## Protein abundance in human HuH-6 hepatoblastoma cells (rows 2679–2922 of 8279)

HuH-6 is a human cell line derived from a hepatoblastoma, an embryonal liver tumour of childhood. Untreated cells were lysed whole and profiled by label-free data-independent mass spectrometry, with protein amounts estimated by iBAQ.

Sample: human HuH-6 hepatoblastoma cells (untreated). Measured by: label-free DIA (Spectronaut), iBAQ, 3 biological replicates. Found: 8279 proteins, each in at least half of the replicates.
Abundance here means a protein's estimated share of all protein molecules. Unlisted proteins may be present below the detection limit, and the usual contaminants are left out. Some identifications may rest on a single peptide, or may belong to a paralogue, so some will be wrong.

3-hydroxyanthranilate 3,4-dioxygenase (HAAO): 23 ppm; Large ribosomal subunit protein mL63 (MRPL57): 23 ppm; SWI/SNF-related matrix-associated actin-dependent regulator of chromatin subfamily D member 1 (SMARCD1): 23 ppm; Cytochrome c oxidase subunit 5A, mitochondrial (COX5A): 23 ppm; Uncharacterized protein C6orf132 (C6orf132): 23 ppm; Sororin (CDCA5): 23 ppm; Nucleolar protein 14 (NOP14): 23 ppm; Heparan sulfate 2-O-sulfotransferase 1 (HS2ST1): 23 ppm; Mothers against decapentaplegic homolog 2 (SMAD2): 23 ppm; Regulator of nonsense transcripts 3B (UPF3B): 23 ppm; Prenylated Rab acceptor protein 1 (RABAC1): 23 ppm; Retinol-binding protein 2 (RBP2): 23 ppm; NADH dehydrogenase [ubiquinone] 1 beta subcomplex subunit 8, mitochondrial (NDUFB8): 23 ppm; Protein CMSS1 (CMSS1): 23 ppm; EH domain-binding protein 1 (EHBP1): 23 ppm; FAST kinase domain-containing protein 5, mitochondrial (FASTKD5): 23 ppm; Gem-associated protein 6 (GEMIN6): 23 ppm; Lysosomal Pro-X carboxypeptidase (PRCP): 23 ppm; Dehydrogenase/reductase SDR family member 1 (DHRS1): 23 ppm; 5-cytosine rRNA methyltransferase NSUN4 (NSUN4): 23 ppm; Transcriptional repressor p66-alpha (GATAD2A): 23 ppm; Cysteine-rich protein 2 (CRIP2): 23 ppm; rRNA N(6)-adenosine-methyltransferase METTL5 (METTL5): 23 ppm; ATP-dependent zinc metalloprotease YME1L1 (YME1L1): 23 ppm; Vacuolar protein sorting-associated protein 4A (VPS4A): 23 ppm; Adenosine 3'-phospho 5'-phosphosulfate transporter 1 (SLC35B2): 23 ppm; MICOS complex subunit MIC27 (APOOL): 23 ppm; Myosin-14 (MYH14): 23 ppm; Vesicle transport protein SEC20 (BNIP1): 23 ppm.
mRNA cap guanine-N(7) methyltransferase (RNMT): 23 ppm; Leucine-rich repeat flightless-interacting protein 1 (LRRFIP1): 23 ppm; 5'-AMP-activated protein kinase subunit gamma-1 (PRKAG1): 23 ppm; Nicastrin (NCSTN): 23 ppm; Ras-related protein Rab-22A (RAB22A): 22 ppm; Armadillo repeat-containing protein 6 (ARMC6): 22 ppm; SNARE-associated protein Snapin (SNAPIN): 22 ppm; Synaptogyrin-2 (SYNGR2): 22 ppm; NTF2-related export protein 1 (NXT1): 22 ppm; Vacuolar protein sorting-associated protein 33B (VPS33B): 22 ppm; Myeloid-associated differentiation marker (MYADM): 22 ppm; Chromodomain-helicase-DNA-binding protein 1-like (CHD1L): 22 ppm; Ragulator complex protein LAMTOR4 (LAMTOR4): 22 ppm; Large ribosomal subunit protein uL2m (MRPL2): 22 ppm; Gem-associated protein 5 (GEMIN5): 22 ppm; Vesicle transport through interaction with t-SNAREs homolog 1B (VTI1B): 22 ppm; Golgi apparatus protein 1 (GLG1): 22 ppm; GRB10-interacting GYF protein 2 (GIGYF2): 22 ppm; Palmitoyl-protein thioesterase ABHD10, mitochondrial (ABHD10): 22 ppm; Nucleolar complex protein 3 homolog (NOC3L): 22 ppm; DCC-interacting protein 13-alpha (APPL1): 22 ppm; Sorting nexin-6 (SNX6): 22 ppm; E3 ubiquitin-protein ligase HUWE1 (HUWE1): 22 ppm; AP-1 complex subunit sigma-1A (AP1S1): 22 ppm; Homogentisate 1,2-dioxygenase (HGD): 22 ppm; Programmed cell death protein 2-like (PDCD2L): 22 ppm; Cyclin-K (CCNK): 22 ppm; Peptidyl-prolyl cis-trans isomerase FKBP1B (FKBP1B): 22 ppm; Sorting nexin-8 (SNX8): 22 ppm.
Golgin subfamily A member 2 (GOLGA2): 22 ppm; Splicing regulatory glutamine/lysine-rich protein 1 (SREK1): 22 ppm; Threonine--tRNA ligase 2, cytoplasmic (TARS3): 22 ppm; Ester hydrolase C11orf54 (C11orf54): 22 ppm; Proteasome activator complex subunit 4 (PSME4): 22 ppm; Abl interactor 2 (ABI2): 22 ppm; tRNA N6-adenosine threonylcarbamoyltransferase (OSGEP): 22 ppm; Deoxynucleotidyltransferase terminal-interacting protein 2 (DNTTIP2): 22 ppm; DNA ligase 1 (LIG1): 22 ppm; Uridine phosphorylase 1 (UPP1): 22 ppm; Choline-phosphate cytidylyltransferase A (PCYT1A): 22 ppm; Syntaxin-12 (STX12): 22 ppm; dCTP pyrophosphatase 1 (DCTPP1): 22 ppm; Patatin-like phospholipase domain-containing protein 4 (PNPLA4): 22 ppm; Protein transport protein Sec24B (SEC24B): 22 ppm; V-type proton ATPase subunit D (ATP6V1D): 22 ppm; Origin recognition complex subunit 4 (ORC4): 22 ppm; Transcription elongation factor A protein 2 (TCEA2): 22 ppm; F-box only protein 7 (FBXO7): 22 ppm; Adapter SH3BGRL (SH3BGRL): 22 ppm; Probable ATP-dependent RNA helicase DDX10 (DDX10): 22 ppm; F-box/LRR-repeat protein 18 (FBXL18): 22 ppm; CGG triplet repeat-binding protein 1 (CGGBP1): 22 ppm; Myelin protein zero-like protein 1 (MPZL1): 22 ppm; Uncharacterized protein C1orf122 (C1orf122): 22 ppm; Leucine carboxyl methyltransferase 1 (LCMT1): 22 ppm; Nicotinamide/nicotinic acid mononucleotide adenylyltransferase 1 (NMNAT1): 22 ppm; U3 small nucleolar RNA-associated protein 4 homolog (UTP4): 22 ppm; AP-3 complex subunit beta-1 (AP3B1): 22 ppm.
Aminomethyltransferase, mitochondrial (AMT): 22 ppm; Disintegrin and metalloproteinase domain-containing protein 10 (ADAM10): 22 ppm; Leydig cell tumor 10 kDa protein homolog (C19orf53): 22 ppm; Bcl-2-like protein 13 (BCL2L13): 22 ppm; WD repeat-containing protein 74 (WDR74): 22 ppm; Pre-mRNA-splicing factor 38A (PRPF38A): 22 ppm; Beta-parvin (PARVB): 22 ppm; Caspase-6 (CASP6): 22 ppm; Translational activator of cytochrome c oxidase 1 (TACO1): 22 ppm; Geranylgeranyl transferase type-2 subunit alpha (RABGGTA): 22 ppm; Exosome complex component RRP43 (EXOSC8): 22 ppm; 5-oxoprolinase (OPLAH): 22 ppm; Pre-mRNA-splicing factor CWC22 homolog (CWC22): 21 ppm; Iron-sulfur cluster assembly enzyme ISCU (ISCU): 21 ppm; High mobility group nucleosome-binding domain-containing protein 4 (HMGN4): 21 ppm; Transmembrane protein 11, mitochondrial (TMEM11): 21 ppm; ER membrane protein complex subunit 3 (EMC3): 21 ppm; Protein cornichon homolog 4 (CNIH4): 21 ppm; Protein KTI12 homolog (KTI12): 21 ppm; Utrophin (UTRN): 21 ppm; Sister chromatid cohesion protein PDS5 homolog B (PDS5B): 21 ppm; Coiled-coil-helix-coiled-coil-helix domain-containing protein 10, mitochondrial (CHCHD10): 21 ppm; Cell division cycle protein 16 homolog (CDC16): 21 ppm; Maleylacetoacetate isomerase (GSTZ1): 21 ppm; Squalene monooxygenase (SQLE): 21 ppm; tRNA-splicing endonuclease subunit Sen15 (TSEN15): 21 ppm; Tetratricopeptide repeat protein 4 (TTC4): 21 ppm; CDK5 regulatory subunit-associated protein 3 (CDK5RAP3): 21 ppm; Adrenodoxin, mitochondrial (FDX1): 21 ppm.
Gamma-taxilin (TXLNG): 21 ppm; N-acetylglucosamine-6-phosphate deacetylase (AMDHD2): 21 ppm; DNA polymerase delta subunit 2 (POLD2): 21 ppm; ADP-ribosylation factor-like protein 6-interacting protein 4 (ARL6IP4): 21 ppm; ER membrane protein complex subunit 4 (EMC4): 21 ppm; Protein-glutamine gamma-glutamyltransferase 2 (TGM2): 21 ppm; Actin, alpha skeletal muscle (ACTA1): 21 ppm; Vacuolar-sorting protein SNF8 (SNF8): 21 ppm; Serine/threonine-protein kinase VRK2 (VRK2): 21 ppm; V-type proton ATPase subunit B, kidney isoform (ATP6V1B1): 21 ppm; Surfeit locus protein 1 (SURF1): 21 ppm; Cytosolic Fe-S cluster assembly factor NUBP2 (NUBP2): 21 ppm; Tyrosine-protein phosphatase non-receptor type 2 (PTPN2): 21 ppm; Gasdermin-E (GSDME): 21 ppm; Exosome complex component RRP46 (EXOSC5): 21 ppm; Mitochondrial carrier homolog 1 (MTCH1): 21 ppm; Serine/threonine-protein phosphatase 2A 65 kDa regulatory subunit A beta isoform (PPP2R1B): 21 ppm; Ras-related protein Rab-3B (RAB3B): 21 ppm; BRISC and BRCA1-A complex member 2 (BABAM2): 21 ppm; Calcium uniporter protein, mitochondrial (MCU): 21 ppm; Testis-expressed protein 10 (TEX10): 21 ppm; HCLS1-binding protein 3 (HS1BP3): 21 ppm; DNA repair protein XRCC4 (XRCC4): 21 ppm; U3 small nucleolar ribonucleoprotein protein MPP10 (MPHOSPH10): 21 ppm; RNA-binding protein 42 (RBM42): 21 ppm; Signal transducing adapter molecule 1 (STAM): 21 ppm; Acyl-CoA 6-desaturase (FADS2): 21 ppm; 5'-3' exonuclease PLD3 (PLD3): 21 ppm; Down syndrome critical region protein 9 (DSCR9): 21 ppm, seen in 2 of 3.
Coiled-coil domain-containing protein 22 (CCDC22): 21 ppm; Geranylgeranyl transferase type-2 subunit beta (RABGGTB): 21 ppm; Melanotransferrin (MELTF): 21 ppm; Eukaryotic peptide chain release factor GTP-binding subunit ERF3B (GSPT2): 21 ppm; Cytoplasmic dynein 1 light intermediate chain 2 (DYNC1LI2): 21 ppm; Armadillo repeat-containing X-linked protein 3 (ARMCX3): 21 ppm; Protein ZNRD2 (ZNRD2): 21 ppm; Protein arginine methyltransferase NDUFAF7, mitochondrial (NDUFAF7): 21 ppm; Unconventional myosin-VI (MYO6): 21 ppm; BET1 homolog (BET1): 21 ppm; BRISC complex subunit Abraxas 2 (ABRAXAS2): 21 ppm; Probable U3 small nucleolar RNA-associated protein 11 (UTP11): 21 ppm; ER membrane protein complex subunit 5 (MMGT1): 21 ppm; Syntenin-1 (SDCBP): 21 ppm; RANBP2-like and GRIP domain-containing protein 8 (RGPD8): 21 ppm; Ribonucleases P/MRP protein subunit POP1 (POP1): 21 ppm; Protein O-GlcNAcase (OGA): 20 ppm; Metal cation symporter ZIP14 (SLC39A14): 20 ppm; 5'-AMP-activated protein kinase catalytic subunit alpha-2 (PRKAA2): 20 ppm; Rab-like protein 3 (RABL3): 20 ppm; COP9 signalosome complex subunit 7a (COPS7A): 20 ppm; Transmembrane protein 106B (TMEM106B): 20 ppm; Long-chain fatty acid transport protein 4 (SLC27A4): 20 ppm; NAD(P)H oxidoreductase RTN4IP1, mitochondrial (RTN4IP1): 20 ppm; Large subunit GTPase 1 homolog (LSG1): 20 ppm; Serine/threonine-protein phosphatase 6 regulatory subunit 3 (PPP6R3): 20 ppm; UPF0488 protein C8orf33 (C8orf33): 20 ppm; ADP-ribosylation factor GTPase-activating protein 3 (ARFGAP3): 20 ppm; Peptidyl-prolyl cis-trans isomerase E (PPIE): 20 ppm.
THO complex subunit 6 (THOC6): 20 ppm; DNA polymerase epsilon subunit 3 (POLE3): 20 ppm; Interleukin-18 receptor 1 (IL18R1): 20 ppm; Serine/threonine-protein phosphatase 2A 56 kDa regulatory subunit epsilon isoform (PPP2R5E): 20 ppm; Exportin-T (XPOT): 20 ppm; Tyrosine-protein phosphatase non-receptor type 23 (PTPN23): 20 ppm; Heme-binding protein 2 (HEBP2): 20 ppm; Cytochrome c oxidase assembly factor 7 (COA7): 20 ppm; GA-binding protein alpha chain (GABPA): 20 ppm; Molybdopterin synthase sulfur carrier subunit (MOCS2): 20 ppm; Muscleblind-like protein 3 (MBNL3): 20 ppm; UDP-N-acetylglucosamine--peptide N-acetylglucosaminyltransferase 110 kDa subunit (OGT): 20 ppm; Ribosomal RNA-processing protein 8 (RRP8): 20 ppm; Intercellular adhesion molecule 1 (ICAM1): 20 ppm; Rac GTPase-activating protein 1 (RACGAP1): 20 ppm; N-acetylgalactosaminyltransferase 7 (GALNT7): 20 ppm; General transcription factor 3C polypeptide 3 (GTF3C3): 20 ppm; GTP-binding protein 1 (GTPBP1): 20 ppm; C-terminal-binding protein 1 (CTBP1): 20 ppm; Charged multivesicular body protein 1b (CHMP1B): 20 ppm; EKC/KEOPS complex subunit TP53RK (TP53RK): 20 ppm; Endonuclease domain-containing 1 protein (ENDOD1): 20 ppm; Vacuolar ATPase assembly integral membrane protein VMA21 (VMA21): 20 ppm; Nidogen-1 (NID1): 20 ppm; Sorting nexin-9 (SNX9): 20 ppm; GPN-loop GTPase 1 (GPN1): 20 ppm; Small ribosomal subunit protein uS10m (MRPS10): 20 ppm; Spermatid perinuclear RNA-binding protein (STRBP): 20 ppm; Coxsackievirus and adenovirus receptor (CXADR): 20 ppm.
Methionine aminopeptidase 1 (METAP1): 20 ppm; Mitofusin-2 (MFN2): 20 ppm; RNA polymerase-associated protein LEO1 (LEO1): 20 ppm; Neuroguidin (NGDN): 20 ppm; DNA-3-methyladenine glycosylase (MPG): 20 ppm; THUMP domain-containing protein 1 (THUMPD1): 20 ppm; Protein transport protein Sec16A (SEC16A): 20 ppm; Ribonuclease P protein subunit p25-like protein (RPP25L): 20 ppm; Disks large-associated protein 5 (DLGAP5): 20 ppm; Damage-control phosphatase ARMT1 (ARMT1): 20 ppm; Isocitrate dehydrogenase [NAD] subunit gamma, mitochondrial (IDH3G): 20 ppm; NOP protein chaperone 1 (NOPCHAP1): 20 ppm; Golgi-specific brefeldin A-resistance guanine nucleotide exchange factor 1 (GBF1): 20 ppm; Vacuolar protein sorting-associated protein 28 homolog (VPS28): 20 ppm; Thyroid receptor-interacting protein 6 (TRIP6): 20 ppm; Delta-1-pyrroline-5-carboxylate dehydrogenase, mitochondrial (ALDH4A1): 20 ppm; Guanine nucleotide-binding protein subunit alpha-11 (GNA11): 20 ppm; Ephrin type-A receptor 2 (EPHA2): 20 ppm; Nuclear cap-binding protein subunit 3 (NCBP3): 20 ppm; CD44 antigen (CD44): 20 ppm; Desmoglein-2 (DSG2): 20 ppm; mRNA export factor GLE1 (GLE1): 20 ppm; Heat shock 70 kDa protein 12A (HSPA12A): 20 ppm; Mitochondrial fission regulator 1-like (MTFR1L): 20 ppm; MTOR-associated protein MEAK7 (MEAK7): 20 ppm; MOB-like protein phocein (MOB4): 20 ppm; Probable N-acetyltransferase 14 (NAT14): 20 ppm; NAD(P) transhydrogenase, mitochondrial (NNT): 20 ppm; Coronin-7 (CORO7): 20 ppm.
Proton-coupled zinc antiporter SLC30A1 (SLC30A1): 20 ppm; RNA-binding protein 15 (RBM15): 20 ppm; Syndecan-4 (SDC4): 20 ppm; Doublecortin domain-containing protein 2 (DCDC2): 20 ppm; N-alpha-acetyltransferase 20 (NAA20): 20 ppm; Thimet oligopeptidase (THOP1): 20 ppm; ADP-ribose glycohydrolase OARD1 (OARD1): 19 ppm; Uveal autoantigen with coiled-coil domains and ankyrin repeats (UACA): 19 ppm; CCR4-NOT transcription complex subunit 1 (CNOT1): 19 ppm; Vesicle-associated membrane protein 7 (VAMP7): 19 ppm; Probable ATP-dependent RNA helicase DHX37 (DHX37): 19 ppm; Procollagen C-endopeptidase enhancer 1 (PCOLCE): 19 ppm.